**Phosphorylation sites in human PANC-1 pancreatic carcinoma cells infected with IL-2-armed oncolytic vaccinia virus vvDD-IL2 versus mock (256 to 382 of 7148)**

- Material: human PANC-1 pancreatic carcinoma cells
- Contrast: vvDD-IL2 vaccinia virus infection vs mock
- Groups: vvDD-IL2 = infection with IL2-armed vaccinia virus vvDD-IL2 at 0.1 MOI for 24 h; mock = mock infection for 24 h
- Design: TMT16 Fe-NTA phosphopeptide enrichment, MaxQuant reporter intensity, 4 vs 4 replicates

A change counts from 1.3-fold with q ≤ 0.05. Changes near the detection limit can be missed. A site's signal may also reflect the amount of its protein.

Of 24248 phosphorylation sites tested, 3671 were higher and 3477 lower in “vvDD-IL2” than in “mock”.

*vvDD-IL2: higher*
MTMR3 S268 (Phosphatidylinositol-3,5-bisphosphate 3-phosphatase MTMR3) [Q13615] from Homo sapiens: 5.3-fold, 4/4 agree, q=2e-05; OPG105 T1284 (DNA-directed RNA polymerase 147 kDa polypeptide) [P07392] from Vaccinia virus: 5.3-fold, 4/4 agree, q=0.0002; FMR1 S599 (Fragile X messenger ribonucleoprotein 1) [Q06787] from Homo sapiens: 5.3-fold, 4/4 agree, q=2e-05; OPG062 S52 (Phosphoprotein OPG062) [P07396] from Vaccinia virus: 5.2-fold, 4/4 agree, q=0.0004; LIMA1 S343 (LIM domain and actin-binding protein 1) [Q9UHB6] from Homo sapiens: 5.2-fold, 4/4 agree, q=3e-05; OPG110 S127 (Late transcription elongation factor OPG110) [P07242] from Vaccinia virus: 5.2-fold, 4/4 agree, q=2e-06; OPG125 S356 (Scaffold protein OPG125) [P68440] from Vaccinia virus: 5.2-fold, 4/4 agree, q=2e-06; MAP1B S1280 (Microtubule-associated protein 1B) [P46821] from Homo sapiens: 5.2-fold, 4/4 agree, q=3e-06; TOP2B S1489 (DNA topoisomerase 2-beta) [Q02880] from Homo sapiens: 5.2-fold, 4/4 agree, q=3e-05; MATR3 S9 (Matrin-3) [P43243] from Homo sapiens: 5.2-fold, 4/4 agree, q=9e-06; OPG138 T126 (25 kDa core protein OPG138) [Q80HV7] from Vaccinia virus: 5.2-fold, 4/4 agree, q=9e-06; OPG077 S175 (Telomere-binding protein OPG077) [P16714] from Vaccinia virus: 5.2-fold, 4/4 agree, q=0.0001; CCT2 S3 (T-complex protein 1 subunit beta) [P78371] from Homo sapiens: 5.1-fold, 4/4 agree, q=4e-06; EIF4B S433 (Eukaryotic translation initiation factor 4B) [P23588] from Homo sapiens: 5.1-fold, 4/4 agree, q=4e-05; OPG144 T171 (Virion membrane protein OPG144 precursor) [P68593] from Vaccinia virus: 5.1-fold, 4/4 agree, q=6e-05; SFN S74 (14-3-3 protein sigma) [P31947] from Homo sapiens: 5.1-fold, 4/4 agree, q=2e-06; INF2 T996 (Inverted formin-2) [Q27J81] from Homo sapiens: 5.1-fold, 4/4 agree, q=3e-05; LSG1 S333 (Large subunit GTPase 1 homolog) [Q9H089] from Homo sapiens: 5.1-fold, 4/4 agree, q=2e-05; OPG174 S298 (3 beta-hydroxysteroid dehydrogenase/Delta 5-->4-isomerase) [P26670] from Vaccinia virus: 5.1-fold, 4/4 agree, q=3e-05; OPG138 S12 (25 kDa core protein OPG138) [Q80HV7] from Vaccinia virus: 5.1-fold, 4/4 agree, q=3e-05; USP10 S514 (Ubiquitin carboxyl-terminal hydrolase 10) [Q14694] from Homo sapiens: 5.1-fold, 4/4 agree, q=6e-05; TOP2A S1361 (DNA topoisomerase 2-alpha) [P11388] from Homo sapiens: 5-fold, 4/4 agree, q=4e-06; RRBP1 S602 (Ribosome-binding protein 1) [Q9P2E9] from Homo sapiens: 5-fold, 4/4 agree, q=1e-05; TOP2A T1279 (DNA topoisomerase 2-alpha) [P11388] from Homo sapiens: 5-fold, 4/4 agree, q=7e-06; SQSTM1 S370 (Sequestosome-1) [Q13501] from Homo sapiens: 5-fold, 4/4 agree, q=1e-06; OPG066 T247 (DNA-directed RNA polymerase 30 kDa polypeptide) [P21603] from Vaccinia virus: 5-fold, 4/4 agree, q=5e-05; TOP2B S1279 (DNA topoisomerase 2-beta) [Q02880] from Homo sapiens: 5-fold, 4/4 agree, q=5e-06; SIX1 S196 (Homeobox protein SIX1) [Q15475] from Homo sapiens: 4.9-fold, 4/4 agree, q=9e-05; VIM T99 (Vimentin) [P08670] from Homo sapiens: 4.9-fold, 4/4 agree, q=1e-05; OPG062 S62 (Phosphoprotein OPG062) [P07396] from Vaccinia virus: 4.9-fold, 4/4 agree, q=0.0005.
OPG180 S168 (DNA ligase) [P16272] from Vaccinia virus: 4.9-fold, 4/4 agree, q=2e-06; RRBP1 S978 (Ribosome-binding protein 1) [Q9P2E9] from Homo sapiens: 4.9-fold, 4/4 agree, q=6e-06; KPNA6 S459 (Importin subunit alpha-7) [O60684] from Homo sapiens: 4.8-fold, 4/4 agree, q=4e-06; NES S945 (Nestin) [P48681] from Homo sapiens: 4.8-fold, 4/4 agree, q=4e-06; AKAP13 S1074 (A-kinase anchor protein 13) [Q12802] from Homo sapiens: 4.8-fold, 4/4 agree, q=7e-06; OPG052 T24 (Protein OPG052) [P24360] from Vaccinia virus: 4.8-fold, 4/4 agree, q=1e-05; TACC1 S94 (Transforming acidic coiled-coil-containing protein 1) [O75410] from Homo sapiens: 4.8-fold, 4/4 agree, q=2e-06; TGS1 S392 (Trimethylguanosine synthase) [Q96RS0] from Homo sapiens: 4.8-fold, 4/4 agree, q=2e-05; HMGA2 S2 (High mobility group protein HMGI-C) [P52926] from Homo sapiens: 4.8-fold, 4/4 agree, q=4e-05; OPG055 S16 and/or S19 (Protein OPG055) [Q80HX7] from Vaccinia virus: 4.8-fold, 4/4 agree, q=0.0008; OPG110 T187 (Late transcription elongation factor OPG110) [P07242] from Vaccinia virus: 4.8-fold, 4/4 agree, q=1e-05; CUX1 S745 (Homeobox protein cut-like 1) [P39880-3] from Homo sapiens: 4.8-fold, 4/4 agree, q=2e-05; EIF2B5 S27 (Translation initiation factor eIF2B subunit epsilon) [Q13144] from Homo sapiens: 4.8-fold, 4/4 agree, q=0.0003; CCT4 S9 (T-complex protein 1 subunit delta) [P50991] from Homo sapiens: 4.8-fold, 4/4 agree, q=4e-06; OPG110 T85 (Late transcription elongation factor OPG110) [P07242] from Vaccinia virus: 4.8-fold, 4/4 agree, q=2e-06; OPG129 S77 (Major core protein OPG129) [P06440] from Vaccinia virus: 4.7-fold, 4/4 agree, q=0.0001; EIF4G2 S22 (Eukaryotic translation initiation factor 4 gamma 2) [P78344] from Homo sapiens: 4.7-fold, 4/4 agree, q=9e-05; YTHDC1 S54 (YTH domain-containing protein 1) [Q96MU7] from Homo sapiens: 4.7-fold, 4/4 agree, q=0.0001; NES S588 (Nestin) [P48681] from Homo sapiens: 4.7-fold, 4/4 agree, q=0.002; SRP72 S541 (Signal recognition particle subunit SRP72) [O76094] from Homo sapiens: 4.7-fold, 4/4 agree, q=3e-05; OPG138 T24 (25 kDa core protein OPG138) [Q80HV7] from Vaccinia virus: 4.7-fold, 4/4 agree, q=0.0003; PRPF40A S381 (Pre-mRNA-processing factor 40 homolog A) [O75400] from Homo sapiens: 4.7-fold, 4/4 agree, q=1e-05; ILF3 S810 (Interleukin enhancer-binding factor 3) [Q12906] from Homo sapiens: 4.7-fold, 4/4 agree, q=2e-06; VACWR025 S225 (Complement control protein C3) [P68638] from Vaccinia virus: 4.7-fold, 4/4 agree, q=3e-05; OPG135 S100 (Virion membrane protein OPG135) [Q85320] from Vaccinia virus: 4.6-fold, 4/4 agree, q=3e-05; RAD52 T318 (DNA repair protein RAD52 homolog) [P43351] from Homo sapiens: 4.6-fold, 4/4 agree, q=1e-05; MTDH T331 (Metadherin) [Q86UE4] from Homo sapiens: 4.6-fold, 4/4 agree, q=6e-06; PRDM1 S644 (PR domain zinc finger protein 1) [O75626] from Homo sapiens: 4.6-fold, 4/4 agree, q=2e-05; EIF4B S543 (Eukaryotic translation initiation factor 4B) [P23588] from Homo sapiens: 4.6-fold, 4/4 agree, q=3e-06; VCP S3 (Transitional endoplasmic reticulum ATPase) [P55072] from Homo sapiens: 4.6-fold, 4/4 agree, q=8e-06.
OPG079 S12 (Protein OPG079) [P12923] from Vaccinia virus: 4.6-fold, 4/4 agree, q=5e-06; OPG137 S141 (Protein OPG137) [Q80HV8] from Vaccinia virus: 4.5-fold, 4/4 agree, q=5e-05; OPG164 S51 (Protein OPG164) [P68619] from Vaccinia virus: 4.5-fold, 4/4 agree, q=2e-05.

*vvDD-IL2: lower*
BLTP3B S989 (Bridge-like lipid transfer protein family member 3B) [A0JNW5]: 2.5-fold, 4/4 agree, q=0.002; IRS1 S862 (Insulin receptor substrate 1) [P35568]: 2.5-fold, 4/4 agree, q=3e-05; KLF10 S351 (Krueppel-like factor 10) [Q13118]: 2.5-fold, 4/4 agree, q=2e-05; SAR1A T139 (Small COPII coat GTPase SAR1A) [Q9NR31]: 2.5-fold, 4/4 agree, q=0.04; MARK1 T215 (Serine/threonine-protein kinase MARK1) [Q9P0L2]: 2.5-fold, 4/4 agree, q=0.02; ERBIN S800 (Erbin) [Q96RT1]: 2.5-fold, 4/4 agree, q=7e-05; PRRC2C S2680 (Protein PRRC2C) [Q9Y520]: 2.4-fold, 4/4 agree, q=5e-05; SETD2 S301 (Histone-lysine N-methyltransferase SETD2) [Q9BYW2]: 2.4-fold, 4/4 agree, q=9e-05; SCRIB S853 (Protein scribble homolog) [A0A0G2JPP5]: 2.4-fold, 4/4 agree, q=2e-05; NOLC1 S267 and/or S270 (Nucleolar and coiled-body phosphoprotein 1) [Q14978]: 2.4-fold, 4/4 agree, q=0.0001; FCHSD2 S675 (F-BAR and double SH3 domains protein 2) [O94868]: 2.4-fold, 4/4 agree, q=0.0001; RBM27 T888 (RNA-binding protein 27) [Q9P2N5]: 2.4-fold, 4/4 agree, q=0.0006; MTA2 T534 (Metastasis-associated protein MTA2) [O94776]: 2.4-fold, 4/4 agree, q=0.0001; CEP170 S1198 (Centrosomal protein of 170 kDa) [Q5SW79]: 2.4-fold, 4/4 agree, q=0.002; ASAP2 S701 (Arf-GAP with SH3 domain, ANK repeat and PH domain-containing protein 2) [O43150]: 2.4-fold, 4/4 agree, q=0.04; PRRC2C S2143 (Protein PRRC2C) [Q9Y520]: 2.4-fold, 4/4 agree, q=0.0003; MCM4 S105 (DNA replication licensing factor MCM4) [P33991]: 2.4-fold, 4/4 agree, q=0.006; ITPRID2 S668 (Protein ITPRID2) [P28290]: 2.4-fold, 4/4 agree, q=2e-05; PHRF1 S731 (PHD and RING finger domain-containing protein 1) [Q9P1Y6]: 2.4-fold, 4/4 agree, q=0.001; ARHGAP11A S422 (Rho GTPase-activating protein 11A) [Q6P4F7]: 2.4-fold, 4/4 agree, q=0.0007; RASD2 S239 (GTP-binding protein Rhes) [Q96D21]: 2.4-fold, 4/4 agree, q=0.0001; PARP14 S1411 (Protein mono-ADP-ribosyltransferase PARP14) [Q460N5]: 2.4-fold, 4/4 agree, q=0.0007; SCRIB S1226 (Protein scribble homolog) [A0A0G2JPP5]: 2.4-fold, 4/4 agree, q=2e-05; PAF1 S409 (RNA polymerase II-associated factor 1 homolog) [Q8N7H5]: 2.4-fold, 4/4 agree, q=0.002; RIF1 S2172 (Telomere-associated protein RIF1) [Q5UIP0]: 2.4-fold, 4/4 agree, q=0.0004; KLHL5 S456 (Kelch-like protein 5) [Q96PQ7]: 2.4-fold, 4/4 agree, q=0.01; POLR1G S459 (DNA-directed RNA polymerase I subunit RPA34) [O15446]: 2.4-fold, 4/4 agree, q=8e-05; SRRM1 T416 (Serine/arginine repetitive matrix protein 1) [Q8IYB3]: 2.4-fold, 4/4 agree, q=0.0001; BAZ1B S204 (Tyrosine-protein kinase BAZ1B) [Q9UIG0]: 2.4-fold, 4/4 agree, q=0.0001; ERBIN S852 (Erbin) [Q96RT1]: 2.4-fold, 4/4 agree, q=2e-05.
SLC43A2 S297 (Large neutral amino acids transporter small subunit 4) [Q8N370]: 2.4-fold, 4/4 agree, q=0.0009; MYC S77 (Myc proto-oncogene protein) [P01106]: 2.4-fold, 4/4 agree, q=0.0007; GTSE1 T508 (G2 and S phase-expressed protein 1) [Q9NYZ3]: 2.4-fold, 4/4 agree, q=0.003; EMSY S407 (BRCA2-interacting transcriptional repressor EMSY) [Q7Z589]: 2.4-fold, 4/4 agree, q=6e-05; BLM T114 (RecQ-like DNA helicase BLM) [P54132]: 2.4-fold, 4/4 agree, q=0.04; SLF2 S43 (SMC5-SMC6 complex localization factor protein 2) [Q8IX21]: 2.4-fold, 4/4 agree, q=4e-05; MT2A S58 (Metallothionein-2) [P02795]: 2.4-fold, 4/4 agree, q=0.009; MAPRE2 S228 (Microtubule-associated protein RP/EB family member 2) [Q15555]: 2.4-fold, 4/4 agree, q=0.001; RALGPS2 S296 and/or S308 (Ras-specific guanine nucleotide-releasing factor RalGPS2) [Q86X27]: 2.4-fold, 4/4 agree, q=1e-05; MTCL1 S1661 (Microtubule cross-linking factor 1) [Q9Y4B5]: 2.4-fold, 4/4 agree, q=0.009; AP3B1 S609 (AP-3 complex subunit beta-1) [O00203]: 2.4-fold, 4/4 agree, q=0.004; MAPK6 S688 (Mitogen-activated protein kinase 6) [Q16659]: 2.4-fold, 4/4 agree, q=0.0005; CDC25B S178 (M-phase inducer phosphatase 2) [P30305]: 2.4-fold, 4/4 agree, q=0.007; RBBP6 S1483 (E3 ubiquitin-protein ligase RBBP6) [Q7Z6E9]: 2.4-fold, 4/4 agree, q=1e-05; RPS6KC1 S282 (Ribosomal protein S6 kinase delta-1) [Q96S38]: 2.4-fold, 4/4 agree, q=2e-05; ITPRID2 T87 (Protein ITPRID2) [P28290]: 2.4-fold, 4/4 agree, q=1e-05; CDC20 T70 (Cell division cycle protein 20 homolog) [Q12834]: 2.4-fold, 4/4 agree, q=0.01; H1-4 T146 (Histone H1.4) [P10412]: 2.4-fold, 4/4 agree, q=2e-05; FAM117B S53 (Protein FAM117B) [Q6P1L5]: 2.4-fold, 4/4 agree, q=0.007; CHAF1A T722 (Chromatin assembly factor 1 subunit A) [Q13111]: 2.4-fold, 4/4 agree, q=0.0004; SCRIB S668 (Protein scribble homolog) [A0A0G2JPP5]: 2.4-fold, 4/4 agree, q=0.0005; PRRC2C T2673 (Protein PRRC2C) [Q9Y520]: 2.4-fold, 4/4 agree, q=6e-05; HJURP S642 (Holliday junction recognition protein) [Q8NCD3]: 2.3-fold, 4/4 agree, q=0.001; MAGED2 T72 (Melanoma-associated antigen D2) [Q9UNF1]: 2.3-fold, 4/4 agree, q=0.004; CAST S133 (Calpastatin) [P20810]: 2.3-fold, 4/4 agree, q=0.0002; CDC40 S43 (Pre-mRNA-processing factor 17) [O60508]: 2.3-fold, 4/4 agree, q=0.0009; PLAGL1 S341 (Zinc finger protein PLAGL1) [Q9UM63]: 2.3-fold, 4/4 agree, q=5e-05; NUFIP2 T87 (FMR1-interacting protein NUFIP2) [Q7Z417]: 2.3-fold, 4/4 agree, q=0.0001; KNOP1 S265 (Lysine-rich nucleolar protein 1) [Q1ED39]: 2.3-fold, 4/4 agree, q=0.002; C15orf39 S586 (Uncharacterized protein C15orf39) [Q6ZRI6]: 2.3-fold, 4/4 agree, q=0.0002.
COIL S301 (Coilin) [P38432]: 2.3-fold, 4/4 agree, q=0.0006; CDC25B S151 (M-phase inducer phosphatase 2) [P30305]: 2.3-fold, 4/4 agree, q=0.008; TUT1 S133 (Speckle targeted PIP5K1A-regulated poly(A) polymerase) [Q9H6E5]: 2.3-fold, 4/4 agree, q=0.0004; MKI67 T761 (Proliferation marker protein Ki-67) [P46013]: 2.3-fold, 4/4 agree, q=0.005.